SYAP1 (Synapse-associated protein 1) in Homo sapiens (entries 1 to 259 of 779)

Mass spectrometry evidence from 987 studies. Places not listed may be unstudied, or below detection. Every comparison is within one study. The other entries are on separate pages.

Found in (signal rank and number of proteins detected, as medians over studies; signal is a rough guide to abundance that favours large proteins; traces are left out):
• mammary xenograft tumor (Homo sapiens with Mus musculus)  no. 270 of 8100 (1 study)
• SU-DIPGXIII cells  no. 160 of 2600 (1 study)
• RC-K8 cells  no. 300 of 7800 (1 study)
• cultured breast cell line  no. 330 of 6900 (1 study)
• ovarian clear cell carcinoma cells  no. 480 of 6100 (1 study)
• blastocyst  no. 550 of 5800 (1 study)
• GP2d cells  no. 590 of 6200 (1 study)
• MCF7 and T47D cells  no. 700 of 7400 (1 study)
• iPSC-derived cardiomyocyte differentiation culture  no. 580 of 4400 (1 study)
• SK-N-SH cells (Homo sapiens with Severe acute respiratory syndrome coronavirus 2)  no. 600 of 4600 (1 study)
• iPSC-derived retinal pigment epithelium  no. 770 of 7600 (1 study)
• Expi293F cells  no. 520 of 3400 (1 study)
• germinal vesicle oocytes  no. 720 of 6000 (1 study)
• Huh7 cells (Homo sapiens with SARS coronavirus)  no. 770 of 6500 (1 study)
• MFM223 and MDA-MB-231 cells  no. 800 of 6900 (1 study)
• K029A cells  no. 830 of 6600 (1 study)
• hTERT RPE-1 cells  no. 870 of 7100 (3 studies, 540 to 1300)
• HMy2.C1R cells  no. 920 of 7700 (1 study)
• HaCaT cells (Homo sapiens with Human alphaherpesvirus 1)  no. 800 of 5800 (1 study)
• dental pulp stem cells  no. 700 of 4400 (1 study)
• SW480 and SW620 cells  no. 640 of 3700 (1 study)
• HEK293 Flp-In cells  no. 1000 of 8400 (1 study)
• luminal progenitor cells  no. 860 of 5800 (1 study)
• Flp-In 293 cells  no. 1000 of 7700 (1 study)
• 2-cell embryo  no. 890 of 6100 (1 study)
• MNT-1 cells  no. 870 of 5800 (2 studies, 810 to 930)
• H1792 cells  no. 620 of 2900 (1 study)
• A549 cells (Homo sapiens with Simian adenovirus Y25 with Severe acute respiratory syndrome coronavirus 2)  no. 930 of 6400 (1 study)
• renal proximal tubular epithelial cells (Homo sapiens with BK polyomavirus)  no. 1000 of 7500 (1 study)
• HK-2 cells (Homo sapiens with Severe acute respiratory syndrome coronavirus 2)  no. 780 of 4300 (1 study)
• jejunal enterocytes  no. 930 of 6200 (1 study)
• SW1990 cells  no. 1000 of 7000 (1 study)
• MDA-MB-415 cells  no. 780 of 4000 (1 study)
• stem cell-derived islets  no. 850 of 4700 (1 study)
• BT-20 cells  no. 960 of 6000 (2 studies, 850 to 1100)
• renal proximal tubular epithelial cells  no. 1100 of 7500 (1 study)
• stem cell-derived cerebral organoids  no. 940 of 5600 (1 study)
• 1321N1 cells  no. 1300 of 11000 (1 study)
• cervical squamous cell carcinoma cells  no. 1000 of 6300 (1 study)
• JJN-3 cells  no. 1200 of 8400 (1 study)
• Huh7 cells (Homo sapiens with MERS coronavirus)  no. 1000 of 6900 (1 study)
• HBEC3-KT cells  no. 870 of 4600 (1 study)
• pancreatic stellate cells  no. 840 of 4200 (1 study)
• 293T cells (Homo sapiens with Severe acute respiratory syndrome coronavirus 2)  no. 1200 of 7600 (1 study)
• microglia  no. 1100 of 7200 (1 study)
• oocytes  no. 590 of 1900 (1 study)
• pancreatic cancer cell lines  no. 800 of 3500 (1 study)
• Calu-3 cells (Homo sapiens with Severe acute respiratory syndrome coronavirus 2)  no. 1200 of 7400 (4 studies, 920 to 2200)
• epithelial cells  no. 730 of 2900 (1 study)
• ABC-1 cells  no. 790 of 3300 (1 study)
• MCF7-TR cells  no. 770 of 3100 (1 study)
• MRC-5 cells (Homo sapiens with Simian adenovirus Y25 with Severe acute respiratory syndrome coronavirus 2)  no. 1100 of 5900 (1 study)
• HCC1937 cells  no. 880 of 4100 (1 study)
• jejunal mucosa  no. 1100 of 6400 (1 study)
• glioblastoma stem cells  no. 820 of 3400 (1 study)
• NCI-H1568 cells  no. 1200 of 7200 (1 study)
• T47D cells  no. 930 of 4300 (8 studies, middle half 880 to 1200)
• SUM159PT cells  no. 1100 of 5600 (5 studies, 840 to 1900)
• SCaBER cells  no. 1100 of 5400 (1 study)
• LS1034 cells  no. 1300 of 7900 (1 study)
• KBM-7 cells  no. 1200 of 7500 (1 study)
• MRC-5 cells  no. 990 of 4700 (2 studies, 770 to 1200)
• HFFF-TERT fibroblasts (Homo sapiens with human cytomegalovirus)  no. 1100 of 5800 (1 study)
• SKOV3-IP1 cells  no. 1100 of 6300 (1 study)
• C-28/I2 cells  no. 900 of 3800 (1 study)
• aortic smooth muscle cells  no. 1100 of 5300 (1 study)
• Calu-3 cells  no. 1300 of 7400 (2 studies, 1100 to 1400)
• A549-hACE2 cells (Homo sapiens with Severe acute respiratory syndrome coronavirus 2)  no. 1200 of 6700 (1 study)
• jejunal enteroids  no. 1200 of 6700 (1 study)
• 1BR3-hTERT cells  no. 1300 of 7400 (1 study)
• NCI-H1975 cells  no. 1300 of 7900 (1 study)
• OCI-Ly1 cells  no. 1300 of 7900 (1 study)
• colon goblet cells  no. 1300 of 6800 (1 study)
• Huh7 cells (Homo sapiens with Severe acute respiratory syndrome coronavirus 2)  no. 1200 of 5900 (2 studies, 870 to 1500)
• HEK293 cells  no. 1200 of 5700 (48 studies, middle half 820 to 1400)
• A-498 cells  no. 1100 of 5300 (2 studies, 960 to 1300)
• A549-hACE2 cells  no. 1300 of 6700 (1 study)
• Huh-7 Lunet cells  no. 810 of 2700 (1 study)
• fibroblasts (Homo sapiens with human cytomegalovirus)  no. 1300 of 6600 (1 study)
• PC-3 cells  no. 1300 of 6600 (8 studies, middle half 1000 to 1500)
• SNU-C5 cells (Homo sapiens with Escherichia coli)  no. 1500 of 9100 (1 study)
• MEL202 R625G-DEG cells  no. 1400 of 7900 (1 study)
• colorectal cancer organoids  no. 1200 of 6200 (3 studies, 1100 to 1700)
• GSC456 glioblastoma stem cells  no. 1300 of 7000 (1 study)
• Huh7 cells  no. 1300 of 7000 (12 studies, middle half 950 to 1700)
• HEK293T cells  no. 1200 of 5400 (44 studies, middle half 750 to 1700)
• SK-MEL-239 cells  no. 1100 of 4700 (1 study)
• SK-MEL-147 cells  no. 1400 of 8000 (1 study)
• HAP1 cells  no. 1300 of 7000 (11 studies, middle half 1100 to 1500)
• HCCLM3 cells  no. 1200 of 5800 (1 study)
• UM-UC-3 cells  no. 1200 of 5200 (1 study)
• AC16 cells (Homo sapiens with Severe acute respiratory syndrome coronavirus 2)  no. 1100 of 4400 (1 study)
• GAMG cells  no. 1400 of 7000 (2 studies, 1000 to 1700)
• LM3 cells  no. 1200 of 5300 (1 study)
• colon cancer cells  no. 1300 of 6100 (1 study)
• hepatic progenitor cells  no. 970 of 3400 (1 study)
• SNU-C5 cells  no. 1500 of 8000 (1 study)
• HEK293A cells  no. 1100 of 4400 (1 study)
• OVCAR-8 cells  no. 1300 of 6000 (3 studies, 790 to 1400)
• U251 cells  no. 1200 of 5400 (3 studies, 920 to 1900)
• A1847 cells  no. 1100 of 4400 (1 study)
• glioma stem cells  no. 1400 of 7000 (3 studies, 980 to 2400)
• cholangiocytes  no. 1500 of 7500 (1 study)
• T-REx-293 cells  no. 1400 of 7100 (2 studies, 1300 to 1500)
• Caco-2 cells (Homo sapiens with Severe acute respiratory syndrome coronavirus 2)  no. 1200 of 5100 (4 studies, 1100 to 1500)
• HMEC-1 cells  no. 1000 of 3300 (1 study)
• intestinal epithelial cell monolayers  no. 1300 of 5500 (1 study)
• OPM-2 cells  no. 1600 of 8100 (1 study)
• HCT-15 cells  no. 1400 of 5900 (2 studies, 950 to 1800)
• MCF-7 cells  no. 1200 of 4700 (29 studies, middle half 880 to 1700)
• HT-29 cells  no. 1500 of 7500 (5 studies, 1100 to 2600)
• LS180 cells  no. 1800 of 11000 (1 study)
• MIA PaCa-2 cells  no. 1300 of 5600 (10 studies, middle half 960 to 1500)
• 293T cells  no. 1300 of 5400 (2 studies, 1100 to 1500)
• LN-229 cells  no. 590 of 1100 (1 study)
• naive pluripotent stem cells  no. 1200 of 4300 (1 study)
• LNCaP AI cells  no. 1500 of 6700 (1 study)
• BT-474 cells  no. 1400 of 5800 (4 studies, 1100 to 2200)
• RKO cells  no. 1400 of 5600 (8 studies, middle half 1000 to 1700)
• cancer cell lines  no. 1500 of 6900 (2 studies, 950 to 2100)
• NCI-H929 cells  no. 1700 of 8500 (1 study)
• pancreatic neuroendocrine neoplasm  no. 1500 of 7000 (1 study)
• Hs 578T cells  no. 1400 of 5600 (2 studies, 990 to 1800)
• kidney tubular epithelial cells  no. 1800 of 9200 (1 study)
• MDA-MB-436 cells  no. 740 of 1600 (1 study)
• WM239A cells  no. 1600 of 7200 (1 study)
• HUVEC-CS cells  no. 1400 of 5900 (1 study)
• C1R cells  no. 880 of 2200 (1 study)
• pancreatic duct-like organoids  no. 1300 of 5200 (2 studies, 1100 to 1600)
• glioblastoma cells  no. 1600 of 7200 (3 studies, 990 to 1600)
• mesenchymal stem cells  no. 1500 of 6300 (3 studies, 1000 to 2200)
• gastric cancer cell lines  no. 1600 of 7500 (1 study)
• COR-L24 cells  no. 1700 of 8500 (1 study)
• SW620 cells  no. 1500 of 6500 (5 studies, 760 to 2200)
• HEK293T cells (Homo sapiens with Severe acute respiratory syndrome coronavirus 2)  no. 1400 of 5200 (1 study)
• meibomian gland carcinoma cells  no. 1200 of 3800 (1 study)
• SNU-423 cells  no. 1600 of 6600 (1 study)
• retinal pigment epithelium  no. 1600 of 7100 (1 study)
• double-positive cells  no. 1500 of 5800 (1 study)
• A549 cells  no. 1500 of 6300 (27 studies, middle half 1100 to 1900)
• OV81.2 cells  no. 1600 of 7200 (1 study)
• prostate cancer organoids  no. 1600 of 7100 (1 study)
• U-87 MG cells  no. 1700 of 7400 (3 studies, 1500 to 2000)
• adipose-derived stem cells  no. 1100 of 3100 (1 study)
• embryonic stem cells  no. 1700 of 7200 (5 studies, 550 to 2700)
• U1 cells (Homo sapiens with Human immunodeficiency virus 1)  no. 1600 of 6400 (1 study)
• SW1463 cells  no. 1800 of 8600 (1 study)
• Huh7 cells (Homo sapiens with Poliovirus)  no. 840 of 1800 (1 study)
• Huh7 xenograft tumor (Homo sapiens with Mus musculus)  no. 1300 of 4400 (1 study)
• BT-549 cells  no. 1500 of 5900 (4 studies, 820 to 2300)
• Caki-2 cells  no. 1100 of 3300 (1 study)
• K562 cells  no. 1500 of 6000 (22 studies, middle half 1200 to 2300)
• DAOY cells  no. 1700 of 7000 (1 study)
• HFFF-TERT fibroblasts (Homo sapiens with Vaccinia virus)  no. 1700 of 6900 (2 studies, 1600 to 1700)
• HFFF-TERT fibroblasts  no. 1600 of 6900 (2 studies, 1600 to 1700)
• Mast97 cells  no. 1900 of 8700 (1 study)
• A549 cells (Homo sapiens with Influenza B virus)  no. 1500 of 5300 (1 study)
• intestinal organoid monolayers (Homo sapiens with microbial community)  no. 1600 of 6300 (1 study)
• foreskin fibroblasts  no. 1700 of 7200 (1 study)
• H1975 cells  no. 1100 of 3000 (1 study)
• HFFF-TERT fibroblasts (Homo sapiens with Human betaherpesvirus 5)  no. 1700 of 7000 (2 studies, 1500 to 1900)
• RCC4 cells  no. 1600 of 6300 (1 study)
• Huh7 cells (Homo sapiens with Zika virus)  no. 870 of 1800 (1 study)
• enteroids  no. 1600 of 6300 (1 study)
• urothelial tumor cells  no. 1300 of 3700 (1 study)
• MAST109 cells  no. 1900 of 8700 (1 study)
• SiHa cells (Homo sapiens with Human papillomavirus type 16)  no. 1300 of 3900 (1 study)
• NB1 cells  no. 1900 of 8300 (2 studies, 1600 to 2200)
• WPMY-1 cells  no. 1100 of 3100 (1 study)
• pancreatic cancer cells  no. 1800 of 7000 (2 studies, 1500 to 2000)
• A549 cells (Homo sapiens with Influenza A virus)  no. 1800 of 7100 (4 studies, 1200 to 2400)
• A549-ACE2 cells  no. 1600 of 5700 (3 studies, 930 to 2800)
• Huh7 cells (Homo sapiens with Dengue virus)  no. 900 of 1800 (1 study)
• iPSC-derived neuronal cells  no. 1800 of 7600 (1 study)
• valve interstitial cells  no. 1800 of 7600 (1 study)
• Caco-2 cells  no. 1500 of 4900 (6 studies, 1200 to 2400)
• A375 cells  no. 1600 of 5900 (12 studies, middle half 1400 to 2000)
• NALM-6 cells  no. 1900 of 8100 (1 study)
• SCC13 cells  no. 1400 of 4400 (1 study)
• KGN cells  no. 1400 of 4100 (3 studies, 1100 to 1900)
• induced pluripotent stem cells  no. 1900 of 7800 (13 studies, middle half 1600 to 2900)
• QH cells  no. 1300 of 3500 (1 study)
• A431 cells  no. 1700 of 6200 (4 studies, 760 to 2800)
• iPSC-derived astrocytes (Homo sapiens with JC polyomavirus)  no. 1900 of 7600 (1 study)
• dermal lymphatic endothelial cells  no. 1500 of 4600 (1 study)
• H1944 cells  no. 1100 of 2700 (1 study)
• skin organoid epidermis  no. 1800 of 7100 (1 study)
• Tig120 fibroblasts  no. 1300 of 3500 (1 study)
• A549-ACE2 cells (Homo sapiens with Severe acute respiratory syndrome-related coronavirus)  no. 1600 of 5700 (1 study)
• neurons  no. 1700 of 5800 (1 study)
• testis  no. 1700 of 5700 (1 study)
• granulosa cells  no. 1300 of 3400 (3 studies, 1200 to 1900)
• Panc 10.05 cells  no. 1600 of 5500 (1 study)
• dermal fibroblasts  no. 1700 of 5700 (7 studies, 1300 to 2900)
• SNU-387 cells  no. 1800 of 6300 (2 studies, 1000 to 2500)
• NT2-D1 cells  no. 1500 of 4800 (1 study)
• OVCAR-3 cells  no. 1900 of 7300 (3 studies, 600 to 2600)
• iPSC-derived myoblasts  no. 1700 of 5700 (1 study)
• lung tumor  no. 1700 of 5700 (4 studies, 460 to 4000)
• NCM460 cells  no. 820 of 1300 (1 study)
• SGBS preadipocytes  no. 1100 of 2600 (1 study)
• SW48 cells  no. 1300 of 3400 (1 study)
• tumor pericytes  no. 1700 of 5600 (1 study)
• transplanted colon organoids  no. 1500 of 4700 (1 study)
• SH-SY5Y cells  no. 2000 of 7500 (13 studies, middle half 1300 to 2200)
• mesangial cells  no. 1900 of 6800 (1 study)
• AC16 cells  no. 1800 of 6500 (2 studies, 1300 to 2400)
• A549-ACE2 cells (Homo sapiens with Severe acute respiratory syndrome coronavirus 2)  no. 1700 of 5700 (3 studies, 930 to 2300)
• TT cells  no. 2100 of 8100 (1 study)
• neural progenitor cells  no. 1900 of 6500 (4 studies, 1200 to 2600)
• BEAS-2B cells  no. 1700 of 5100 (2 studies, 910 to 2400)
• Panc-1 cells  no. 1800 of 6200 (6 studies, 1500 to 2500)
• bronchial epithelial cells (Homo sapiens with Severe acute respiratory syndrome-related coronavirus)  no. 1700 of 5400 (1 study)
• RD cells  no. 2000 of 7700 (2 studies, 1700 to 2300)
• colorectal tumor  no. 1700 of 5100 (4 studies, 1400 to 2100)
• H1299 cells  no. 2000 of 7300 (3 studies, 1700 to 2300)
• fibroblasts (Homo sapiens with Murine respirovirus)  no. 2000 of 7300 (1 study)
• A549 cells (Homo sapiens with Severe acute respiratory syndrome coronavirus 2)  no. 1500 of 4100 (4 studies, 980 to 1600)
• SaOS-2 cells  no. 2000 of 7000 (1 study)
• bronchial epithelial cells (Homo sapiens with Severe acute respiratory syndrome coronavirus 2)  no. 1700 of 5400 (1 study)
• SET-2 cells  no. 1800 of 5900 (1 study)
• MKN45 cells  no. 1200 of 2400 (1 study)
• MelJuSo cells  no. 1700 of 5000 (2 studies, 1300 to 2100)
• ileum  no. 1400 of 3500 (1 study)
• HCT116 cells  no. 1700 of 5400 (29 studies, middle half 1500 to 2200)
• MDA-MB-231 cells  no. 1600 of 4700 (31 studies, middle half 1200 to 2300)
• HaCaT cells  no. 2000 of 7100 (4 studies, 800 to 2700)
• embryoid bodies  no. 2000 of 7200 (1 study)
• NCI-H660 cells  no. 2300 of 9500 (1 study)
• BLM cells  no. 2100 of 7700 (1 study)
• KCNR cells  no. 2200 of 8700 (1 study)
• peripheral blood mononuclear cells  no. 1900 of 6300 (3 studies, 1800 to 2400)
• SK-MEL-28 cells  no. 2000 of 7000 (2 studies, 1800 to 2200)
• H4 neuroglioma cells  no. 1400 of 3500 (1 study)
• MDA-MB-468 cells  no. 1900 of 6200 (4 studies, 1200 to 2400)
• patient-derived tumoroids  no. 2000 of 6600 (1 study)
• A2780 cells  no. 2100 of 7600 (2 studies, 1900 to 2300)
• A549 cells (Homo sapiens with Human adenovirus C serotype 5)  no. 1800 of 5600 (1 study)
• iPS cells  no. 1500 of 3800 (4 studies, 1200 to 2500)
• pleura  no. 1800 of 5500 (1 study)
• neuroblastoma cells  no. 1500 of 3800 (1 study)
• VCaP cells  no. 1900 of 6300 (2 studies, 1700 to 2100)
• prostate cancer cells  no. 2100 of 7100 (3 studies, 1000 to 3600)
• SU.86.86 cells  no. 2200 of 7900 (1 study)
• 92-1 cells  no. 1300 of 2900 (1 study)
• telencephalic organoids  no. 1900 of 5900 (1 study)
• SD-1 cells  no. 1900 of 5700 (1 study)
• H9 embryonic stem cells  no. 1700 of 4600 (1 study)
• JeKo-1 cells  no. 1800 of 5500 (1 study)
• A431/CCKBR cells  no. 1500 of 3500 (1 study)
• lymphoma cell lines  no. 2400 of 9100 (1 study)
• SK-N-BE(2) cells  no. 2000 of 6600 (2 studies, 1300 to 2800)
• HMC3 cells  no. 2200 of 8100 (2 studies, 2100 to 2400)
• OECM-1 cells  no. 2000 of 6700 (1 study)
• LX-2 cells  no. 2100 of 7300 (2 studies, 1700 to 2500)
• pancreatic tumor epithelium  no. 1400 of 3200 (1 study)
• Ewing sarcoma cells  no. 2200 of 7300 (1 study)
• skin fibroblasts  no. 1700 of 4400 (7 studies, 710 to 2700)
• OE19 cells  no. 1400 of 3200 (1 study)